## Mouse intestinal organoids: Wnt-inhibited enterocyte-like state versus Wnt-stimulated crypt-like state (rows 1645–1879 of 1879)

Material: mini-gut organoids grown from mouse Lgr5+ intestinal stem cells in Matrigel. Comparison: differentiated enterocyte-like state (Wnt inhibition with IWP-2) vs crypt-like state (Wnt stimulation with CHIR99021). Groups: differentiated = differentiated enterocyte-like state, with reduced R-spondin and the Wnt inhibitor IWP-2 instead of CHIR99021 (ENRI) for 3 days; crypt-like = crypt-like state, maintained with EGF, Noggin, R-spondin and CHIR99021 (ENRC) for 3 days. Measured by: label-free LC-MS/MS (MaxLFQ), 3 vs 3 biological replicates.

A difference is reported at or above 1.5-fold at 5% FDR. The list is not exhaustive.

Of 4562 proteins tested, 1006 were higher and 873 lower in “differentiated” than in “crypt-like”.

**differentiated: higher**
gene	protein_name	fold_change	replicates_agreeing
Arhgap27	Rho GTPase-activating protein 27	1.7x	3/3
Aco2	Aconitate hydratase, mitochondrial	1.7x	3/3
Hsd17b8	(3R)-3-hydroxyacyl-CoA dehydrogenase	1.7x	3/3
Npepps	Puromycin-sensitive aminopeptidase	1.7x	3/3
Sod1	Superoxide dismutase [Cu-Zn]	1.7x	3/3
Cisd1	CDGSH iron-sulfur domain-containing protein 1	1.7x	3/3
Xylb	Xylulose kinase	1.7x	3/3
Ttyh2	Protein tweety homolog 2	1.7x	3/3
Galk2	N-acetylgalactosamine kinase	1.7x	3/3
Cldn3	Claudin-3	1.7x	3/3
Copb2	Coatomer subunit beta'	1.7x	3/3
Ostf1	Osteoclast-stimulating factor 1	1.7x	3/3
Abcb10	ATP-binding cassette sub-family B member 10, mitochondrial	1.7x	3/3
Dctn2	Dynactin subunit 2	1.7x	3/3
Pof1b	Protein POF1B	1.7x	3/3
Baiap2l1	BAR/IMD domain-containing adapter protein 2-like 1	1.7x	3/3
Fut8	Alpha-(1,6)-fucosyltransferase	1.7x	3/3
Pdxdc1	Pyridoxal-dependent decarboxylase domain-containing protein 1	1.7x	3/3
Gale	UDP-glucose 4-epimerase	1.7x	3/3
Brox	BRO1 domain-containing protein BROX	1.7x	3/3
Lrrfip2	Leucine-rich repeat flightless-interacting protein 2	1.7x	3/3
Ankle2	Ankyrin repeat and LEM domain-containing protein 2	1.7x	3/3
Hydin	Hydrocephalus-inducing protein	1.7x	3/3
Eml2	Echinoderm microtubule-associated protein-like 2	1.7x	3/3
Stard3nl	STARD3 N-terminal-like protein	1.7x	3/3
Cyc1	Cytochrome c1, heme protein, mitochondrial	1.7x	3/3
Gna13	Guanine nucleotide-binding protein subunit alpha-13	1.7x	3/3
Cmtr1	Cap-specific mRNA (nucleoside-2'-O-)-methyltransferase 1	1.7x	3/3
Tradd	Tumor necrosis factor receptor type 1-associated DEATH domain protein	1.7x	3/3
Fgd4	FYVE, RhoGEF and PH domain-containing protein 4	1.7x	3/3
Pag1	Phosphoprotein associated with glycosphingolipid-enriched microdomains 1	1.7x	3/3
Sdhd	Succinate dehydrogenase [ubiquinone] cytochrome b small subunit, mitochondrial	1.7x	3/3
Lmbrd2	G-protein coupled receptor-associated protein LMBRD2	1.7x	3/3
Copg1	Coatomer subunit gamma-1	1.6x	3/3
Ap1s1	AP-1 complex subunit sigma-1A	1.6x	3/3
Pex1	Peroxisomal ATPase PEX1	1.6x	3/3
Spag9	C-Jun-amino-terminal kinase-interacting protein 4	1.6x	3/3
Wdr45	WD repeat domain phosphoinositide-interacting protein 4	1.6x	3/3
Micu1	Calcium uptake protein 1, mitochondrial	1.6x	3/3
Lad1	Ladinin-1	1.6x	3/3
Tubal3	Tubulin alpha chain-like 3	1.6x	3/3
Atp5if1	ATPase inhibitor, mitochondrial	1.6x	3/3
Casz1	Zinc finger protein castor homolog 1	1.6x	3/3
Mcu	Calcium uniporter protein, mitochondrial	1.6x	3/3
Hscb	Iron-sulfur cluster co-chaperone protein HscB	1.6x	3/3
Capza2	F-actin-capping protein subunit alpha-2	1.6x	3/3
Rps6ka1	Ribosomal protein S6 kinase alpha-1	1.6x	3/3
Gfus	GDP-L-fucose synthase	1.6x	3/3
Uap1	UDP-N-acetylhexosamine pyrophosphorylase	1.6x	3/3
Akr1b8	Aldose reductase-related protein 2	1.6x	3/3
Farp2	FERM, ARHGEF and pleckstrin domain-containing protein 2	1.6x	3/3
Tex15	Testis-expressed protein 15	1.6x	3/3
Acads	Short-chain specific acyl-CoA dehydrogenase, mitochondrial	1.6x	3/3
Acox3	Peroxisomal acyl-coenzyme A oxidase 3	1.6x	3/3
Stat1	Signal transducer and activator of transcription 1	1.6x	3/3
Ngly1	Peptide-N(4)-(N-acetyl-beta-glucosaminyl)asparagine amidase	1.6x	3/3
Sh3bgrl	Adapter Sh3bgrl	1.6x	3/3
Mgat1	Alpha-1,3-mannosyl-glycoprotein 2-beta-N-acetylglucosaminyltransferase	1.6x	3/3
Fam3b	Protein FAM3B	1.6x	3/3
Atp5pf	ATP synthase peripheral stalk subunit F6, mitochondrial	1.6x	3/3
Ndufb6	NADH dehydrogenase [ubiquinone] 1 beta subcomplex subunit 6	1.6x	3/3
Cops8	COP9 signalosome complex subunit 8	1.6x	3/3
Pdcd6	Programmed cell death protein 6	1.6x	3/3
Ndufb10	NADH dehydrogenase [ubiquinone] 1 beta subcomplex subunit 10	1.6x	3/3
Serhl	Serine hydrolase-like protein	1.6x	3/3
Pef1	Peflin	1.6x	3/3
Phpt1	14 kDa phosphohistidine phosphatase	1.6x	3/3
Tmem230	Transmembrane protein 230	1.6x	3/3
Prpsap2	Phosphoribosyl pyrophosphate synthase-associated protein 2	1.6x	3/3
Kgd4	Alpha-ketoglutarate dehydrogenase component 4	1.6x	3/3
Dlst	Dihydrolipoyllysine-residue succinyltransferase component of 2-oxoglutarate dehydrogenase complex, mitochondrial	1.6x	3/3
Pnpla6	Patatin-like phospholipase domain-containing protein 6	1.6x	3/3
Lasp1	LIM and SH3 domain protein 1	1.6x	3/3
Spryd7	SPRY domain-containing protein 7	1.6x	3/3
Arf5	ADP-ribosylation factor 5	1.6x	3/3
Lrba	Lipopolysaccharide-responsive and beige-like anchor protein	1.6x	3/3
Aldh18a1	Delta-1-pyrroline-5-carboxylate synthase	1.6x	3/3
Arpin	Arpin	1.6x	3/3
Gss	Glutathione synthetase	1.6x	3/3
Snx7	Sorting nexin-7	1.6x	3/3
Sec13	Protein SEC13 homolog	1.6x	3/3
Sacm1l	Phosphatidylinositol-3-phosphatase SAC1	1.6x	3/3
Snf8	Vacuolar-sorting protein SNF8	1.6x	3/3
Itch	E3 ubiquitin-protein ligase Itchy	1.6x	3/3
Asah1	Acid ceramidase	1.6x	3/3
Vamp8	Vesicle-associated membrane protein 8	1.6x	3/3
Uqcr10	Cytochrome b-c1 complex subunit 9	1.6x	3/3
Snapin	SNARE-associated protein Snapin	1.6x	3/3
Uqcrc1	Cytochrome b-c1 complex subunit 1, mitochondrial	1.6x	3/3
Mpc2	Mitochondrial pyruvate carrier 2	1.6x	3/3
Nnt	NAD(P) transhydrogenase, mitochondrial	1.6x	3/3
Copz1	Coatomer subunit zeta-1	1.6x	3/3
Igf2bp3	Insulin-like growth factor 2 mRNA-binding protein 3	1.6x	3/3
Ubfd1	Ubiquitin domain-containing protein UBFD1	1.6x	3/3
Necap2	Adaptin ear-binding coat-associated protein 2	1.6x	3/3
Gmfb	Glia maturation factor beta	1.6x	3/3
Slc25a11	Mitochondrial 2-oxoglutarate/malate carrier protein	1.6x	3/3
B4galnt2	Beta-1,4 N-acetylgalactosaminyltransferase 2	1.6x	3/3
Dld	Dihydrolipoyl dehydrogenase, mitochondrial	1.6x	3/3
Actn4	Alpha-actinin-4	1.6x	3/3
Prkar2a	cAMP-dependent protein kinase type II-alpha regulatory subunit	1.6x	3/3
Letm1	Mitochondrial proton/calcium exchanger protein	1.6x	3/3
Atp5pd	ATP synthase peripheral stalk subunit d, mitochondrial	1.6x	3/3
Gne	Bifunctional UDP-N-acetylglucosamine 2-epimerase/N-acetylmannosamine kinase	1.6x	3/3
Ccdc88c	Protein Daple	1.6x	3/3
Kif23	Kinesin-like protein KIF23	1.6x	3/3
Uevld	Ubiquitin-conjugating enzyme E2 variant 3	1.6x	3/3
Arl1	ADP-ribosylation factor-like protein 1	1.6x	3/3
Ppp1r13b/Tp53bp2	Apoptosis-stimulating of p53 protein 1	1.6x	3/3
Clip2	CAP-Gly domain-containing linker protein 2	1.6x	3/3
Serpinh1	Serpin H1	1.6x	2/2
Mtnd5	NADH-ubiquinone oxidoreductase chain 5	1.6x	3/3
Atp5f1c	ATP synthase F(1) complex subunit gamma, mitochondrial	1.6x	3/3
Tmem167a	Protein kish-A	1.6x	3/3
Ankzf1	tRNA endonuclease ANKZF1	1.6x	3/3
Adk	Adenosine kinase	1.6x	3/3
Sdha	Succinate dehydrogenase [ubiquinone] flavoprotein subunit, mitochondrial	1.6x	3/3
Ndufb2	NADH dehydrogenase [ubiquinone] 1 beta subcomplex subunit 2, mitochondrial	1.6x	3/3
Ptges2	Prostaglandin E synthase 2	1.6x	3/3
Ndufs8	NADH dehydrogenase [ubiquinone] iron-sulfur protein 8, mitochondrial	1.6x	3/3
Coq6	Ubiquinone biosynthesis monooxygenase COQ6, mitochondrial	1.6x	3/3
Tax1bp3	Tax1-binding protein 3	1.6x	3/3
Arhgap12	Rho GTPase-activating protein 12	1.6x	3/3
Pfkm	ATP-dependent 6-phosphofructokinase, muscle type	1.6x	3/3
Cdk5rap3	CDK5 regulatory subunit-associated protein 3	1.6x	3/3
Dffa	DNA fragmentation factor subunit alpha	1.6x	3/3
Coq5	2-methoxy-6-polyprenyl-1,4-benzoquinol methylase, mitochondrial	1.6x	3/3
Chmp5	Charged multivesicular body protein 5	1.6x	3/3
Myo6	Unconventional myosin-VI	1.6x	3/3
Rnf170	E3 ubiquitin-protein ligase RNF170	1.6x	3/3
Atp5me	ATP synthase F(0) complex subunit e, mitochondrial	1.6x	3/3
Nucb1	Nucleobindin-1	1.6x	3/3
Itpk1	Inositol-tetrakisphosphate 1-kinase	1.6x	3/3
Ndufc2	NADH dehydrogenase [ubiquinone] 1 subunit C2	1.6x	3/3
Csad	Cysteine sulfinic acid decarboxylase	1.6x	3/3
Cul5	Cullin-5	1.5x	3/3
Dctn3	Dynactin subunit 3	1.5x	3/3
Calml4	Calmodulin-like protein 4	1.5x	3/3
Txnrd1	Thioredoxin reductase 1, cytoplasmic	1.5x	3/3
Scarb2	Lysosome membrane protein 2	1.5x	3/3
Vcp	Transitional endoplasmic reticulum ATPase	1.5x	3/3
Efnb1	Ephrin-B1	1.5x	3/3
Prkcd	Protein kinase C delta type	1.5x	3/3
Hint1	Adenosine 5'-monophosphoramidase HINT1	1.5x	3/3
Ngef	Ephexin-1	1.5x	3/3
Pgm3	Phosphoacetylglucosamine mutase	1.5x	3/3
Pura	Transcriptional activator protein Pur-alpha	1.5x	3/3
Prdx6	Peroxiredoxin-6	1.5x	3/3
Smpd2	Sphingomyelin phosphodiesterase 2	1.5x	3/3
Tacc2	Transforming acidic coiled-coil-containing protein 2	1.5x	3/3
Hibadh	3-hydroxyisobutyrate dehydrogenase, mitochondrial	1.5x	3/3
Cluh	Clustered mitochondria protein homolog	1.5x	3/3
Ap2m1	AP-2 complex subunit mu	1.5x	3/3
Rab5a	Ras-related protein Rab-5A	1.5x	3/3
Gcnt3	Beta-1,3-galactosyl-O-glycosyl-glycoprotein beta-1,6-N-acetylglucosaminyltransferase 3	1.5x	3/3
Uqcrq	Cytochrome b-c1 complex subunit 8	1.5x	3/3
Galns	N-acetylgalactosamine-6-sulfatase	1.5x	3/3
Tor1a	Torsin-1A	1.5x	3/3
Actr1a	Alpha-centractin	1.5x	3/3
Cdk18	Cyclin-dependent kinase 18	1.5x	3/3
Dpp9	Dipeptidyl peptidase 9	1.5x	3/3
Actr1b	Beta-centractin	1.5x	3/3
Cab39	Calcium-binding protein 39	1.5x	3/3
Ywhae	14-3-3 protein epsilon	1.5x	3/3
Vps26a	Vacuolar protein sorting-associated protein 26A	1.5x	3/3
Ago2	Protein argonaute-2	1.5x	3/3
Sdhc	Succinate dehydrogenase cytochrome b560 subunit, mitochondrial	1.5x	3/3
Map2k1	Dual specificity mitogen-activated protein kinase kinase 1	1.5x	3/3
Copa	Coatomer subunit alpha	1.5x	3/3
Igf2bp2	Insulin-like growth factor 2 mRNA-binding protein 2	1.5x	3/3
Pex26	Peroxisome assembly protein 26	1.5x	3/3
Add3	Gamma-adducin	1.5x	3/3
Ikbkg	NF-kappa-B essential modulator	1.5x	3/3
Sgo1	Shugoshin 1	1.5x	3/3
Ppa2	Inorganic pyrophosphatase 2, mitochondrial	1.5x	3/3
Arhgef16	Rho guanine nucleotide exchange factor 16	1.5x	3/3
Stx5	Syntaxin-5	1.5x	3/3
Pdcd6ip	Programmed cell death 6-interacting protein	1.5x	3/3
Gk	Glycerol kinase	1.5x	3/3
Ap3b1	AP-3 complex subunit beta-1	1.5x	3/3
Itln1	Intelectin-1a	1.5x	3/3
H1-0	Histone H1.0	1.5x	3/3
Stat6	Signal transducer and transcription activator 6	1.5x	3/3
Dctn6	Dynactin subunit 6	1.5x	3/3
Copb1	Coatomer subunit beta	1.5x	3/3
Cdk5	Cyclin-dependent kinase 5	1.5x	3/3
Ccdc90b	Coiled-coil domain-containing protein 90B, mitochondrial	1.5x	3/3
Tmem160	Transmembrane protein 160	1.5x	3/3

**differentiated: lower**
gene	description	fold_change	replicates_agreeing
Cc2d1b	Coiled-coil and C2 domain-containing protein 1B	1.5x	3/3
Mettl2	tRNA N(3)-cytidine methyltransferase METTL2	1.5x	2/2
Cdc123	Translation initiation factor eIF2 assembly protein	1.5x	3/3
Ik	Protein Red	1.5x	3/3
Lig3	DNA ligase 3	1.5x	3/3
Agpat5	1-acyl-sn-glycerol-3-phosphate acyltransferase epsilon	1.5x	3/3
Nsd3	Histone-lysine N-methyltransferase NSD3	1.5x	3/3
Tst	Thiosulfate sulfurtransferase	1.5x	3/3
Ddx3x/D1Pas1	ATP-dependent RNA helicase DDX3X	1.5x	3/3
Nup133	Nuclear pore complex protein Nup133	1.5x	3/3
Fam76b	Protein FAM76B	1.5x	3/3
Bpnt2	Golgi-resident adenosine 3',5'-bisphosphate 3'-phosphatase	1.5x	3/3
G3bp2	Ras GTPase-activating protein-binding protein 2	1.5x	3/3
Dtymk	Thymidylate kinase	1.5x	3/3
Trip13	Pachytene checkpoint protein 2 homolog	1.5x	3/3
Pds5a	Sister chromatid cohesion protein PDS5 homolog A	1.5x	3/3
Fam83h	Protein FAM83H	1.5x	3/3
Trim28	Transcription intermediary factor 1-beta	1.5x	3/3
Tnfaip8	Tumor necrosis factor alpha-induced protein 8	1.5x	3/3
Wnk1/Wnk4	Serine/threonine-protein kinase WNK1	1.5x	3/3
Ints3	Integrator complex subunit 3	1.5x	3/3
Ddx41	Probable ATP-dependent RNA helicase DDX41	1.5x	3/3
Macf1	Microtubule-actin cross-linking factor 1, isoforms 1/2/3/4	1.5x	3/3
Ghitm	Growth hormone-inducible transmembrane protein	1.5x	3/3
Defa5	Alpha-defensin 5	1.5x	3/3
Lnpk	Endoplasmic reticulum junction formation protein lunapark	1.5x	3/3
Nup35	Nucleoporin NUP35	1.5x	3/3
Unc45a	Protein unc-45 homolog A	1.5x	3/3
Asns	Asparagine synthetase [glutamine-hydrolyzing]	1.5x	3/3
Smarce1	SWI/SNF-related matrix-associated actin-dependent regulator of chromatin subfamily E member 1	1.5x	3/3
Prrc2c	Protein PRRC2C	1.5x	3/3
Rbbp6	E3 ubiquitin-protein ligase RBBP6	1.5x	3/3
Cggbp1	CGG triplet repeat-binding protein 1	1.5x	3/3
Pcid2	PCI domain-containing protein 2	1.5x	3/3
Nme4	Nucleoside diphosphate kinase, mitochondrial	1.5x	3/3
Tra2b	Transformer-2 protein homolog beta	1.5x	3/3
Ahctf1	Protein ELYS	1.5x	3/3
Syncrip	Heterogeneous nuclear ribonucleoprotein Q	1.5x	3/3
Slk	STE20-like serine/threonine-protein kinase	1.5x	3/3
Tardbp	TAR DNA-binding protein 43	1.5x	3/3
Dis3l2	DIS3-like exonuclease 2	1.5x	3/3
Fam50a	Protein FAM50A	1.5x	3/3
Pgam5	Serine/threonine-protein phosphatase PGAM5, mitochondrial	1.5x	3/3
Psmg1	Proteasome assembly chaperone 1	1.5x	3/3
Cstf2	Cleavage stimulation factor subunit 2	1.5x	3/3
Kat7	Histone acetyltransferase KAT7	1.5x	3/3
Rcc1	Regulator of chromosome condensation	1.5x	3/3